**Sus scrofa RAB39B, member RAS onco family (RAB39B) [F2Z552]**

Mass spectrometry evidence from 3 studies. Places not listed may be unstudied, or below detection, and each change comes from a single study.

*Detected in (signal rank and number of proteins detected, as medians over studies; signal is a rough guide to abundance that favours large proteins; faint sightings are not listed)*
pituitary gland; #2300 of 6400 (1 study)
caudate nucleus; #2400 of 5100 (1 study)
cerebral cortex; #2800 of 4600 (1 study)

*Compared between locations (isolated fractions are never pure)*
gastrointestinal mucus of adult pig | jejunum vs proximal colon | 1.6-fold lower (n=3)